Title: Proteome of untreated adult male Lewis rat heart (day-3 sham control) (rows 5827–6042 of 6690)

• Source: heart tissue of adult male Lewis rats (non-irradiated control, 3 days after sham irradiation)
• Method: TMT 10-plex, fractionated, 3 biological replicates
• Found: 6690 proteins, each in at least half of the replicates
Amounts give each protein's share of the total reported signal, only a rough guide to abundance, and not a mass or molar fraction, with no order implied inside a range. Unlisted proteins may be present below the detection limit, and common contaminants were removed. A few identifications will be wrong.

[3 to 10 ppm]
• A0A0G2JZV7 Uncharacterized protein
• AABR07011733.1 LINE-1 retrotransposable element ORF1 protein
• AABR07065814.2 Ig-like domain-containing protein
• AC110981.1 glyceraldehyde-3-phosphate dehydrogenase (phosphorylating)
• Agap1 ArfGAP with GTPase domain, ankyrin repeat and PH domain 1
• Amotl1 Angiomotin-like protein 1
• Amt Aminomethyltransferase
• Ankib1 RBR-type E3 ubiquitin transferase
• Ankrd50 Ankyrin repeat domain 50
• Ankrd54 Ankyrin repeat domain-containing protein 54
• Aox1 Aldehyde oxidase 1
• Apbb1ip Amyloid beta (A4) protein-binding, family B, member 1 interacting protein
• Arhgef18 Rho/Rac guanine nucleotide exchange factor 18
• Asb11 Ankyrin repeat and SOCS box-containing 9
• Atg2a Autophagy-related 2A
• Atg4c Cysteine protease
• B3galt6 Hexosyltransferase
• Bcl10 B-cell lymphoma/leukemia 10
• Bloc1s6 Biogenesis of lysosome-related organelles complex 1 subunit 6
• C1qb Complement C1q subcomponent subunit B
• C1qc Complement C1q subcomponent subunit C
• Carns1 Carnosine synthase 1
• Ccdc173 Coiled-coil domain-containing 173
• Cdk2 Cyclin-dependent kinase 2
• CDKAL1 CDK5 regulatory subunit associated protein 1-like 1
• Ciao2a Family with sequence similarity 96, member A
• Cir1 Corepressor interacting with RBPJ 1
• Clstn1 Calsyntenin-1
• Cmss1 Protein CMSS1
• Col8a1 Collagen type VIII alpha 1 chain
• Crlf3 Cytokine receptor-like factor 3
• Csf1r Macrophage colony-stimulating factor 1 receptor
• Cwc27 Spliceosome-associated protein CWC27 homolog
• Cyth2 Cytohesin-2
• Dbr1 Debranching RNA lariats 1
• Ddx41 DEAD (Asp-Glu-Ala-Asp) box polypeptide 41
• Ddx51 DEAD (Asp-Glu-Ala-Asp) box polypeptide 51 (Predicted), isoform CRA_b
• Dicer1 Dicer 1 ribonuclease III
• Dimt1 rRNA adenine N(6)-methyltransferase
• Dnaaf9 Dynein axonemal assembly factor 9
• Dnajc4 DnaJ heat shock protein family (Hsp40) member C4
• Dnase2 Deoxyribonuclease-2-alpha
• Dph1 DPH1 homolog (S. cerevisiae)
• Eed Embryonic ectoderm development
• Emb Embigin
• Entpd6 Ectonucleoside triphosphate diphosphohydrolase 6
• Eogt EGF domain-specific O-linked N-acetylglucosamine transferase
• Esrrg Estrogen-related receptor gamma
• F1M4R1 Uncharacterized protein
• Fam103a1 Fam103a1 protein
• Fam169a Family with sequence similarity 169, member A
• Fam89b Leucine repeat adapter protein 25
• Fastkd3 FAST kinase domain-containing protein 3, mitochondrial
• Fbp2 Fructose-1,6-bisphosphatase isozyme 2
• Fbxo21 F-box protein 21
• Fcer1g Fcer1g protein
• Fcgrt IgG receptor FcRn large subunit p51
• Fig4 FIG4 phosphoinositide 5-phosphatase
• Golga1 Golgi autoantigen, golgin subfamily a, 1 (Predicted)
• Gorasp1 Golgi reassembly-stacking protein 1
• Gp1ba Glycoprotein Ib platelet alpha subunit
• Gprc5b G protein-coupled receptor, class C, group 5, member B
• Grb10 Growth factor receptor-bound protein 10
• Grk6 G protein-coupled receptor kinase
• Heatr3 HEAT repeat-containing 3
• Hexdc Hexosaminidase D
• Hif1an Hif1an protein
• Hipk3 Homeodomain-interacting protein kinase 3
• Igf2bp2 Insulin-like growth factor 2 mRNA-binding protein 2
• Igsf8 Immunoglobulin superfamily, member 8
• Katnb1 Katnb1 protein
• Kdelc1 KDEL (Lys-Asp-Glu-Leu) containing 1, isoform CRA_a
• Keap1 Kelch-like ECH-associated protein 1
• Kifap3 Kinesin-associated protein 3
• Lamc2 Laminin subunit gamma 2
• Lbh Limb bud and heart development
• Lcat Phosphatidylcholine-sterol acyltransferase
• Limk2 LIM domain kinase 2
• Lmbrd2 LMBR1 domain-containing 2
• LOC100174910 Glutaredoxin-like protein
• LOC100910755 RUN and FYVE domain-containing 2
• LOC298795 Similar to 14-3-3 protein sigma
• LOC360919 Similar to alpha-fetoprotein
• Lsm14a LSM14A mRNA-processing body assembly factor
• Mamdc2 MAM domain containing 2
• Mapkapk3 MAP kinase-activated protein kinase 3
• Mbd1 Methyl-CpG-binding domain protein 1
• Mbl1 Mannose-binding protein A
• Mcm3ap Minichromosome maintenance complex component 3-associated protein
• Mcrip1 Mapk-regulated corepressor-interacting protein 1
• Mdc1 Mediator of DNA damage checkpoint protein 1
• Med14 Mediator complex subunit 14
• Med23 Mediator of RNA polymerase II transcription subunit 23
• Med27 Mediator complex subunit 27
• Med6 Mediator of RNA polymerase II transcription subunit 6
• Med9 Mediator of RNA polymerase II transcription subunit 9
• Mettl15 Methyltransferase-like 15
• Mettl27 Methyltransferase-like 27
• Mfsd3 Major facilitator superfamily domain-containing protein 3
• Morc3 MORC family CW-type zinc finger 3
• Morf4l2 Mortality factor 4-like protein 2
• Msmo1 Methylsterol monooxygenase 1
• Msr1 Macrophage scavenger receptor 1
• Mtrr Methionine synthase reductase
• Myadml2 Myeloid-associated differentiation marker-like protein 2
• Myl4 Myosin light chain 4
• Nacc1 Nucleus accumbens-associated protein 1
• Nap1l5 Nucleosome assembly protein 1-like 5
• Ncapg2 Non-SMC condensin II complex, subunit G2
• Nfkbib NF-kappa-B inhibitor beta
• Nhlrc3 NHL repeat-containing 3
• Nibp Nibp protein
• Nifk MKI67 FHA domain-interacting nucleolar phosphoprotein
• Noc2l Nucleolar complex associated 2 homolog (S. cerevisiae)
• Nol11 Nucleolar protein 11
• Npl N-acetylneuraminate lyase
• Nr2c2 Nuclear receptor subfamily 2 group C member 2
• Nudcd2 NudC domain-containing protein 2
• Nudt6 Nucleoside diphosphate-linked moiety X motif 6
• Ogfod3 2-oxoglutarate and iron-dependent oxygenase domain-containing protein 3
• Ostm1 Osteopetrosis-associated transmembrane protein 1
• P3h3 Leprecan-like 2 (Predicted), isoform CRA_b
• Pag1 Phosphoprotein-associated with glycosphingolipid-enriched microdomains 1
• Pak1ip1 PAK1-interacting protein 1
• Pik3ap1 Pik3ap1 protein
• Pip4p1 Type 1 phosphatidylinositol 4,5-bisphosphate 4-phosphatase
• Pip5k1c Phosphatidylinositol 4-phosphate 5-kinase type-1 gamma
• Plce1 1-phosphatidylinositol 4,5-bisphosphate phosphodiesterase epsilon-1
• Plekha1 Pleckstrin homology domain-containing A1
• Pltp Phospholipid transfer protein
• Pno1 Putatative 28 kDa protein, isoform CRA_b
• Polr1d RCG42593, isoform CRA_a
• Pomgnt1 Protein O-linked-mannose beta-1,2-N-acetylglucosaminyltransferase 1
• Pomgnt2 Protein O-linked-mannose beta-1,4-N-acetylglucosaminyltransferase 2
• Pomp Proteasome maturation protein
• Prkar2b cAMP-dependent protein kinase type II-beta regulatory subunit
• Prox1 Prospero homeobox 1
• Ptprk Protein tyrosine phosphatase receptor type K
• Q6TXI2 LRRGT00017
• Qsox2 Sulfhydryl oxidase
• R3hcc1 Uncharacterized protein
• R3hdm2 R3H domain-containing 2
• Rab30 RAB30, member RAS oncogene family
• Rabif Guanine nucleotide exchange factor MSS4
• Rasgrp2 RAS guanyl releasing protein 2 (Calcium and DAG-regulated) (Predicted), isoform CRA_b
• Rbpj Recombination signal-binding protein for immunoglobulin kappa J region
• Reep6 Receptor expression-enhancing protein 6
• Rel REL proto-oncogene, NF-kB subunit
• Rftn2 Raftlin family member 2
• RGD1308601 Similar to hypothetical protein
• RGD1562747 Similar to RIKEN cDNA 1110012L19
• Rgs19 Regulator of G-protein signaling 19
• Rin3 Ras and Rab interactor 3
• Rnaseh2a Ribonuclease H2 subunit A
• Rnf185 E3 ubiquitin-protein ligase RNF185
• Robo4 Roundabout homolog 4
• Rpp40 Ribonuclease P protein subunit p40
• Rtp4 Receptor (chemosensory) transporter protein 4
• Rxrg Retinoic acid receptor RXR-gamma
• Scai Protein SCAI
• Scara5 Scavenger receptor class A member 5
• Sdccag1 Sdccag1 protein
• Sec11c Signal peptidase complex catalytic subunit SEC11C
• Selenos Selenoprotein S
• Selenow Selenoprotein W
• Sephs2
• Setd2 SET domain-containing 2
• Sft2d3 Vesicle transport protein
• Sh2b1 SH2-B PH domain containing signaling mediator 1, isoform CRA_a
• Sidt2 SID1 transmembrane family member 2
• Slc12a9 Solute carrier family 12 member 9
• Slc35e1 Solute carrier family 35 member E1
• Slc39a10 Solute carrier family 39 (Zinc transporter), member 10 (Predicted), isoform CRA_a
• Smim26 RGD1566320 (Predicted)
• Sos2 SOS Ras/Rho guanine nucleotide exchange factor 2
• Sphk2 RCG53912, isoform CRA_a
• Sptlc1 Serine palmitoyltransferase 1
• Srsf9 Serine/arginine-rich splicing factor 9
• Ssu72 RNA polymerase II subunit A C-terminal domain phosphatase SSU72
• Stab1 Stabilin 1
• Stard13 StAR-related lipid transfer domain-containing 13
• Stk11ip Serine/threonine kinase 11-interacting protein
• Taf10 Transcription initiation factor TFIID subunit 10
• Tango6 Transport and golgi organization 6 homolog
• Tcp11l1 T-complex 11-like 1
• Tjap1 Tight junction-associated protein 1
• Tlk2 Tousled-like kinase 2
• Tmc6 Transmembrane channel-like protein
• Tmed3 Transmembrane emp24 domain-containing protein 3
• Tmem131 Transmembrane protein 131
• Tmem141 Transmembrane protein 141
• Tnip1 RCG35421, isoform CRA_b
• Traf6 TNF receptor-associated factor 6
• Tspan6 Tetraspanin
• Tubal3 Tubulin alpha chain
• Tubb4a Tubulin beta chain
• UGT1 UDP-glucuronosyltransferase
• Usp32 Ubiquitin-specific peptidase 32
• Utp15 U3 small nucleolar RNA-associated protein 15 homolog
• Vamp1 Vesicle-associated membrane protein 1
• Vnn3 Similar to Vanin-3 (Predicted)
• Vrk2 Vaccinia-related kinase 2
• Wnt5a Protein Wnt-5a
• Xiap Inhibitor of apoptosis protein 3
• Xylb Xylulokinase homolog (H. influenzae)
• Ybey Similar to RIKEN cDNA A130042E20
• Yipf1 Protein YIPF1
• Zbtb47 Zinc finger and BTB domain-containing 47
• Zcchc8 Zinc finger CCHC-type-containing 8
• Zfand1 Zinc finger AN1-type-containing 1
• Zfp593 Zinc finger protein 593
• Zfyve21 Zinc finger FYVE domain-containing protein 21
• Zfyve26 Zinc finger FYVE domain-containing protein 26
• Zkscan3 Zinc finger protein 307, isoform CRA_b
• Zmynd11 BS69-gamma
• Zswim8 Zinc finger, SWIM-type-containing 8